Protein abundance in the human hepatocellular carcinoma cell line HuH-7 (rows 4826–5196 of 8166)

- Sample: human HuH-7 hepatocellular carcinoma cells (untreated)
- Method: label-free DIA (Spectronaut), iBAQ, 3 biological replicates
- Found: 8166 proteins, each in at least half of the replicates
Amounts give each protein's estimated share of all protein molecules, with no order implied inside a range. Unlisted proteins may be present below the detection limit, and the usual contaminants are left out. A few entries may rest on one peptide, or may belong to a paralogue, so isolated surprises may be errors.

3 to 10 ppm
- ABCB7 – Iron-sulfur clusters transporter ABCB7, mitochondrial
- ABCB8 – Mitochondrial potassium channel ATP-binding subunit
- ABHD5 – 1-acylglycerol-3-phosphate O-acyltransferase ABHD5
- ACTR5 – Actin-related protein 5
- ADGRE5 – Adhesion G protein-coupled receptor E5
- AFF4 – AF4/FMR2 family member 4
- AFTPH – Aftiphilin
- AGPAT5 – 1-acyl-sn-glycerol-3-phosphate acyltransferase epsilon
- AHR – Aryl hydrocarbon receptor
- AKAP9 – A-kinase anchor protein 9
- AKT1 – RAC-alpha serine/threonine-protein kinase
- ALAS1 – 5-aminolevulinate synthase, non-specific, mitochondrial
- ANAPC2 – Anaphase-promoting complex subunit 2
- ANKRD28 – Serine/threonine-protein phosphatase 6 regulatory ankyrin repeat subunit A
- ANKRD52 – Serine/threonine-protein phosphatase 6 regulatory ankyrin repeat subunit C
- ANKZF1 – tRNA endonuclease ANKZF1
- APPL2 – DCC-interacting protein 13-beta
- ARFGEF2 – Brefeldin A-inhibited guanine nucleotide-exchange protein 2
- ARHGAP29 – Rho GTPase-activating protein 29
- ARHGEF10L – Rho guanine nucleotide exchange factor 10-like protein
- ARID1B – AT-rich interactive domain-containing protein 1B
- ARL2BP – ADP-ribosylation factor-like protein 2-binding protein
- ARLN – Sarcoplasmic/endoplasmic reticulum calcium ATPase regulator ARLN
- ARRDC1 – Arrestin domain-containing protein 1
- ATL1 – Atlastin-1
- ATP11A – Phospholipid-transporting ATPase IH
- ATP2B2 – Plasma membrane calcium-transporting ATPase 2
- BAG1 – BAG family molecular chaperone regulator 1
- BAG5 – BAG family molecular chaperone regulator 5
- BLOC1S4 – Biogenesis of lysosome-related organelles complex 1 subunit 4
- BLOC1S5 – Biogenesis of lysosome-related organelles complex 1 subunit 5
- BOD1L1 – Biorientation of chromosomes in cell division protein 1-like 1
- BRAF – Serine/threonine-protein kinase B-raf
- BRAP – BRCA1-associated protein
- BTAF1 – TATA-binding protein-associated factor 172
- BUB1 – Mitotic checkpoint serine/threonine-protein kinase BUB1
- BUD13 – BUD13 homolog
- C11orf68 – UPF0696 protein C11orf68
- C2CD5 – C2 domain-containing protein 5
- C5orf24 – UPF0461 protein C5orf24
- CACTIN – Splicing factor Cactin
- CAMK2G – Calcium/calmodulin-dependent protein kinase type II subunit gamma
- CASP4 – Caspase-4
- CCDC117 – Coiled-coil domain-containing protein 117
- CCDC88A – Girdin
- CCNH – Cyclin-H
- CD99 – CD99 antigen
- CDC42BPB – Serine/threonine-protein kinase MRCK beta
- CDC45 – Cell division control protein 45 homolog
- CEP131 – Centrosomal protein of 131 kDa
- CEP44 – Centrosomal protein of 44 kDa
- CERS6 – Ceramide synthase 6
- CHCHD10 – Coiled-coil-helix-coiled-coil-helix domain-containing protein 10, mitochondrial
- CHCHD4 – Mitochondrial intermembrane space import and assembly protein 40
- CHML – Rab proteins geranylgeranyltransferase component A 2
- CHTF8 – Chromosome transmission fidelity protein 8 homolog
- CIB1 – Calcium and integrin-binding protein 1
- CKAP2 – Cytoskeleton-associated protein 2
- CKAP2L – Cytoskeleton-associated protein 2-like
- CLIC3 – Chloride intracellular channel protein 3
- CLYBL – Citramalyl-CoA lyase, mitochondrial
- CMTM7 – CKLF-like MARVEL transmembrane domain-containing protein 7
- CNOT8 – CCR4-NOT transcription complex subunit 8
- COQ9 – Ubiquinone biosynthesis protein COQ9, mitochondrial
- CROT – Peroxisomal carnitine O-octanoyltransferase
- CSNK1G3 – Casein kinase I isoform gamma-3
- CTU1 – Cytoplasmic tRNA 2-thiolation protein 1
- CYBC1 – Cytochrome b-245 chaperone 1
- CYTH3 – Cytohesin-3
- DAXX – Death domain-associated protein 6
- DCAF11 – DDB1- and CUL4-associated factor 11
- DCAF4L2 – DDB1- and CUL4-associated factor 4-like protein 2
- DDX43 – Probable ATP-dependent RNA helicase DDX43
- DENND4A – C-myc promoter-binding protein
- DGUOK – Deoxyguanosine kinase, mitochondrial
- DLK1 – Protein delta homolog 1
- DNAJC16 – DnaJ homolog subfamily C member 16
- DNAJC5 – DnaJ homolog subfamily C member 5
- DST – Dystonin
- DTX3L – E3 ubiquitin-protein ligase DTX3L
- DZIP1 – Cilium assembly protein DZIP1
- EBAG9 – Receptor-binding cancer antigen expressed on SiSo cells
- ECHDC3 – Enoyl-CoA hydratase domain-containing protein 3, mitochondrial
- EDEM3 – ER degradation-enhancing alpha-mannosidase-like protein 3
- EEF2K – Eukaryotic elongation factor 2 kinase
- EHD2 – EH domain-containing protein 2
- EHMT2 – Histone-lysine N-methyltransferase EHMT2
- EIF4ENIF1 – Eukaryotic translation initiation factor 4E transporter
- EP400 – E1A-binding protein p400
- ERCC2 – General transcription and DNA repair factor IIH helicase subunit XPD
- EXOC6B – Exocyst complex component 6B
- EXT1 – Exostosin-1
- EXTL2 – Exostosin-like 2
- F10 – Coagulation factor X
- FAM210A – Protein FAM210A
- FAM241A – Uncharacterized protein FAM241A
- FAR1 – Fatty acyl-CoA reductase 1
- FASTKD2 – FAST kinase domain-containing protein 2, mitochondrial
- FBXO3 – F-box only protein 3
- FCGRT – IgG receptor FcRn large subunit p51
- FDX2 – Ferredoxin-2, mitochondrial
- FHIP2A – FHF complex subunit HOOK interacting protein 2A
- FHL2 – Four and a half LIM domains protein 2
- FMNL2 – Formin-like protein 2
- FOXA3 – Hepatocyte nuclear factor 3-gamma
- FOXP1 – Forkhead box protein P1
- FSAF1 – 40S small subunit processome assembly factor 1
- GALNS – N-acetylgalactosamine-6-sulfatase
- GALNT10 – Polypeptide N-acetylgalactosaminyltransferase 10
- GDAP2 – Ganglioside-induced differentiation-associated protein 2
- GDPD1 – Lysophospholipase D GDPD1
- GEMIN4 – Gem-associated protein 4
- GIT2 – ARF GTPase-activating protein GIT2
- GLA – Alpha-galactosidase A
- GON7 – EKC/KEOPS complex subunit GON7
- GPAT4 – Glycerol-3-phosphate acyltransferase 4
- GPATCH1 – G patch domain-containing protein 1
- GPATCH11 – G patch domain-containing protein 11
- GRB10 – Growth factor receptor-bound protein 10
- GRB14 – Growth factor receptor-bound protein 14
- GRB7 – Growth factor receptor-bound protein 7
- GTPBP6 – Putative GTP-binding protein 6
- GTSE1 – G2 and S phase-expressed protein 1
- GUF1 – Translation factor GUF1, mitochondrial
- GYG2 – Glycogenin-2
- HAUS2 – HAUS augmin-like complex subunit 2
- HAUS3 – HAUS augmin-like complex subunit 3
- HDAC3 – Histone deacetylase 3
- HDAC7 – Histone deacetylase 7
- HEMK2 – Methyltransferase HEMK2
- HNRNPCL1 – Heterogeneous nuclear ribonucleoprotein C-like 1
- HOMER1 – Homer protein homolog 1
- HSD17B8 – (3R)-3-hydroxyacyl-CoA dehydrogenase
- INTS1 – Integrator complex subunit 1
- INTS14 – Integrator complex subunit 14
- INTS7 – Integrator complex subunit 7
- IRF2BPL – Probable E3 ubiquitin-protein ligase IRF2BPL
- ISCA2 – Iron-sulfur cluster assembly 2 homolog, mitochondrial
- ITGAE – Integrin alpha-E
- KANK1 – KN motif and ankyrin repeat domain-containing protein 1
- KANK2 – KN motif and ankyrin repeat domain-containing protein 2
- KAT7 – Histone acetyltransferase KAT7
- KATNB1 – Katanin p80 WD40 repeat-containing subunit B1
- KIAA0319L – Dyslexia-associated protein KIAA0319-like protein
- KIAA1217 – Sickle tail protein homolog
- KLB – Beta-klotho
- KLHDC4 – Kelch domain-containing protein 4
- KMT2A – Histone-lysine N-methyltransferase 2A
- KRTCAP2 – Dolichyl-diphosphooligosaccharide--protein glycosyltransferase subunit KCP2
- KXD1 – KxDL motif-containing protein 1
- KYAT1 – Kynurenine--oxoglutarate transaminase 1
- LAGE3 – EKC/KEOPS complex subunit LAGE3
- LGR4 – Leucine-rich repeat-containing G-protein coupled receptor 4
- LIPC – Hepatic triacylglycerol lipase
- LONP2 – Lon protease homolog 2, peroxisomal
- LPCAT2 – Lysophosphatidylcholine acyltransferase 2
- LPCAT3 – Lysophospholipid acyltransferase 5
- LRCH1 – Leucine-rich repeat and calponin homology domain-containing protein 1
- LRRC42 – Leucine-rich repeat-containing protein 42
- LYN – Tyrosine-protein kinase Lyn
- MACROD1 – ADP-ribose glycohydrolase MACROD1
- MALT1 – Mucosa-associated lymphoid tissue lymphoma translocation protein 1
- MAN1A2 – Mannosyl-oligosaccharide 1,2-alpha-mannosidase IB
- MAPK10 – Mitogen-activated protein kinase 10
- MASP1 – Mannan-binding lectin serine protease 1
- MASTL – Serine/threonine-protein kinase greatwall
- MATN3 – Matrilin-3
- MBNL2 – Muscleblind-like protein 2
- MED1 – Mediator of RNA polymerase II transcription subunit 1
- MED16 – Mediator of RNA polymerase II transcription subunit 16
- MED22 – Mediator of RNA polymerase II transcription subunit 22
- MED27 – Mediator of RNA polymerase II transcription subunit 27
- MED8 – Mediator of RNA polymerase II transcription subunit 8
- MEF2B – Myocyte-specific enhancer factor 2B
- MEST – Mesoderm-specific transcript homolog protein
- METTL26 – Methyltransferase-like 26
- METTL9 – Protein-L-histidine N-pros-methyltransferase
- MEX3D – RNA-binding protein MEX3D
- MGRN1 – E3 ubiquitin-protein ligase MGRN1
- MICAL1 – [F-actin]-monooxygenase MICAL1
- MICU1 – Calcium uptake protein 1, mitochondrial
- MIDEAS – Mitotic deacetylase-associated SANT domain protein
- MIS12 – Protein MIS12 homolog
- MLLT1 – Protein ENL
- MLLT11 – Protein AF1q
- MLST8 – Target of rapamycin complex subunit LST8
- MMADHC – Cobalamin trafficking protein CblD
- MMP15 – Matrix metalloproteinase-15
- MPLKIP – M-phase-specific PLK1-interacting protein
- MSRB3 – Methionine-R-sulfoxide reductase B3
- MTM1 – Myotubularin
- MTSS2 – Protein MTSS 2
- MTUS1 – Microtubule-associated tumor suppressor 1
- MTX3 – Metaxin-3
- MYO9B – Unconventional myosin-IXb
- NAB2 – NGFI-A-binding protein 2
- NADK – NAD kinase
- NADSYN1 – Glutamine-dependent NAD(+) synthetase
- NCAPD3 – Condensin-2 complex subunit D3
- NCOR1 – Nuclear receptor corepressor 1
- NDRG4 – Protein NDRG4
- NDUFV3 – NADH dehydrogenase [ubiquinone] flavoprotein 3, mitochondrial
- NEDD4 – E3 ubiquitin-protein ligase NEDD4
- NF2 – Merlin
- NFRKB – Nuclear factor related to kappa-B-binding protein
- NFYB – Nuclear transcription factor Y subunit beta
- NHLRC3 – NHL repeat-containing protein 3
- NME4 – Nucleoside diphosphate kinase, mitochondrial
- NOL12 – Nucleolar protein 12
- NOL8 – Nucleolar protein 8
- NR2F1 – COUP transcription factor 1
- NSD2 – Histone-lysine N-methyltransferase NSD2
- NUDT12 – NAD-capped RNA hydrolase NUDT12
- NUDT8 – Mitochondrial coenzyme A diphosphatase NUDT8
- NUF2 – Kinetochore protein Nuf2
- ONECUT1 – Hepatocyte nuclear factor 6
- ORC3 – Origin recognition complex subunit 3
- OSBPL10 – Oxysterol-binding protein-related protein 10
- OTUD4 – OTU domain-containing protein 4
- OXSM – 3-oxoacyl-[acyl-carrier-protein] synthase, mitochondrial
- P3H4 – Endoplasmic reticulum protein SC65
- PACC1 – Proton-activated chloride channel
- PALS1 – Protein PALS1
- PANK2 – Pantothenate kinase 2, mitochondrial
- PARS2 – Probable proline--tRNA ligase, mitochondrial
- PARVB – Beta-parvin
- PBLD – Phenazine biosynthesis-like domain-containing protein
- PCDHB2 – Protocadherin beta-2
- PCF11 – Pre-mRNA cleavage complex 2 protein Pcf11
- PDCD4 – Programmed cell death protein 4
- PDE5A – cGMP-specific 3',5'-cyclic phosphodiesterase
- PDLIM2 – PDZ and LIM domain protein 2
- PDPK1 – 3-phosphoinositide-dependent protein kinase 1
- PHETA1 – Sesquipedalian-1
- PHF14 – PHD finger protein 14
- PHKB – Phosphorylase b kinase regulatory subunit beta
- PHYHD1 – Phytanoyl-CoA dioxygenase domain-containing protein 1
- PIK3AP1 – Phosphoinositide 3-kinase adapter protein 1
- PIK3C2A – Phosphatidylinositol 4-phosphate 3-kinase C2 domain-containing subunit alpha
- PIK3R2 – Phosphatidylinositol 3-kinase regulatory subunit beta
- PIP5K1A – Phosphatidylinositol 4-phosphate 5-kinase type-1 alpha
- PKP3 – Plakophilin-3
- PLEKHA1 – Pleckstrin homology domain-containing family A member 1
- PLEKHA6 – Pleckstrin homology domain-containing family A member 6
- PLXNA1 – Plexin-A1
- PMF1 – Polyamine-modulated factor 1
- POLG – DNA polymerase subunit gamma-1
- POLR3B – DNA-directed RNA polymerase III subunit RPC2
- PPL – Periplakin
- PPOX – Protoporphyrinogen oxidase
- PPP1R12C – Protein phosphatase 1 regulatory subunit 12C
- PPP1R13L – RelA-associated inhibitor
- PPP2CA – Serine/threonine-protein phosphatase 2A catalytic subunit alpha isoform
- PROS1 – Vitamin K-dependent protein S
- PRPF18 – Pre-mRNA-splicing factor 18
- PRR11 – Proline-rich protein 11
- PSMG4 – Proteasome assembly chaperone 4
- PTCD1 – Pentatricopeptide repeat-containing protein 1, mitochondrial
- PTDSS1 – Phosphatidylserine synthase 1
- PTDSS2 – Phosphatidylserine synthase 2
- PUS7L – Pseudouridylate synthase PUS7L
- QSOX1 – Sulfhydryl oxidase 1
- RAB2B – Ras-related protein Rab-2B
- RAB6B – Ras-related protein Rab-6B
- RANBP10 – Ran-binding protein 10
- RASA1 – Ras GTPase-activating protein 1
- RASSF7 – Ras association domain-containing protein 7
- RBBP6 – E3 ubiquitin-protein ligase RBBP6
- RBM15B – Putative RNA-binding protein 15B
- RBP5 – Retinol-binding protein 5
- REEP3 – Receptor expression-enhancing protein 3
- RFT1 – Man(5)GlcNAc(2)-PP-dolichol translocation protein RFT1
- RGS10 – Regulator of G-protein signaling 10
- RICTOR – Rapamycin-insensitive companion of mTOR
- RIOK1 – Serine/threonine-protein kinase RIO1
- RLIG1 – RNA ligase 1
- RPS6KB1 – Ribosomal protein S6 kinase beta-1
- RRAGC – Ras-related GTP-binding protein C
- RTL8A – Retrotransposon Gag-like protein 8A
- SBF1 – Myotubularin-related protein 5
- SBNO1 – Protein strawberry notch homolog 1
- SCAF1 – Splicing factor, arginine/serine-rich 19
- SCRN2 – Secernin-2
- SCRN3 – Secernin-3
- SDSL – Serine dehydratase-like
- SERINC1 – Serine incorporator 1
- SHFL – Shiftless antiviral inhibitor of ribosomal frameshifting protein
- SKA3 – Spindle and kinetochore-associated protein 3
- SLC16A7 – Monocarboxylate transporter 2
- SLC20A2 – Sodium-dependent phosphate transporter 2
- SLC29A1 – Equilibrative nucleoside transporter 1
- SLC33A1 – Acetyl-coenzyme A transporter 1
- SLC38A1 – Sodium-coupled neutral amino acid symporter 1
- SLC38A10 – Solute carrier family 38 member 10
- SLC39A11 – Zinc transporter ZIP11
- SLC7A10 – Asc-type amino acid transporter 1
- SLC7A6 – Y+L amino acid transporter 2
- SLU7 – Pre-mRNA-splicing factor SLU7
- SMAD3 – Mothers against decapentaplegic homolog 3
- SMARCAD1 – SWI/SNF-related matrix-associated actin-dependent regulator of chromatin subfamily A containing DEAD/H box 1
- SMC5 – Structural maintenance of chromosomes protein 5
- SMYD3 – Histone-lysine N-methyltransferase SMYD3
- SNX18 – Sorting nexin-18
- SNX24 – Sorting nexin-24
- SORT1 – Sortilin
- SPECC1 – Cytospin-B
- SPHK1 – Sphingosine kinase 1
- SPRY4 – Protein sprouty homolog 4
- SPTY2D1 – Protein SPT2 homolog
- SRBD1 – S1 RNA-binding domain-containing protein 1
- STAG2 – Cohesin subunit SA-2
- STAP2 – Signal-transducing adaptor protein 2
- STAT2 – Signal transducer and activator of transcription 2
- STEEP1 – STING ER exit protein
- STK25 – Serine/threonine-protein kinase 25
- STK3 – Serine/threonine-protein kinase 3
- STK38 – Serine/threonine-protein kinase 38
- STX16 – Syntaxin-16
- STX6 – Syntaxin-6
- STYX – Serine/threonine/tyrosine-interacting protein
- SUMF1 – Formylglycine-generating enzyme
- SYNRG – Synergin gamma
- TAB3 – TGF-beta-activated kinase 1 and MAP3K7-binding protein 3
- TAF12 – Transcription initiation factor TFIID subunit 12
- TAF3 – Transcription initiation factor TFIID subunit 3
- TAF5 – Transcription initiation factor TFIID subunit 5
- TAOK3 – Serine/threonine-protein kinase TAO3
- TAPBP – Tapasin
- TBPL1 – TATA box-binding protein-like 1
- TCF12 – Transcription factor 12
- TDRD3 – Tudor domain-containing protein 3
- TDRD7 – Tudor domain-containing protein 7
- TGOLN2 – Trans-Golgi network integral membrane protein 2
- THEM4 – Acyl-coenzyme A thioesterase THEM4
- TLE5 – TLE family member 5
- TLN2 – Talin-2
- TMEM37 – Voltage-dependent calcium channel gamma-like subunit
- TNIK – TRAF2 and NCK-interacting protein kinase
- TNPO2 – Transportin-2
- TOM1L2 – TOM1-like protein 2
- TOX3 – TOX high mobility group box family member 3
- TPST1 – Protein-tyrosine sulfotransferase 1
- TRAPPC12 – Trafficking protein particle complex subunit 12
- TRIM33 – E3 ubiquitin-protein ligase TRIM33
- TRIM5 – Tripartite motif-containing protein 5
- TSC22D1 – TSC22 domain family protein 1
- TSC22D2 – TSC22 domain family protein 2
- TSEN54 – tRNA-splicing endonuclease subunit Sen54
- TTC33 – Tetratricopeptide repeat protein 33
- UBTD1 – Ubiquitin domain-containing protein 1
- UGGT2 – UDP-glucose:glycoprotein glucosyltransferase 2
- UNC13B – Protein unc-13 homolog B
- UQCC5 – Ubiquinol-cytochrome c reductase complex assembly factor 5
- USP3 – Ubiquitin carboxyl-terminal hydrolase 3
- VANGL1 – Vang-like protein 1
- VMA21 – Vacuolar ATPase assembly integral membrane protein VMA21
- VPS13C – Intermembrane lipid transfer protein VPS13C
- VRK3 – Serine/threonine-protein kinase VRK3
- VTI1A – Vesicle transport through interaction with t-SNAREs homolog 1A
- WAPL – Wings apart-like protein homolog
- WDR81 – WD repeat-containing protein 81
- WIZ – Protein Wiz
- YPEL5 – Protein yippee-like 5
- ZC3H13 – Zinc finger CCCH domain-containing protein 13
- ZDHHC20 – Palmitoyltransferase ZDHHC20
- ZFAND2B – AN1-type zinc finger protein 2B
- ZMYM2 – Zinc finger MYM-type protein 2
- ZNF579 – Zinc finger protein 579
- ZNF740 – Zinc finger protein 740
- ZNHIT6 – Box C/D snoRNA protein 1
- ZWINT – Outer kinetochore KNL1 complex subunit ZWINT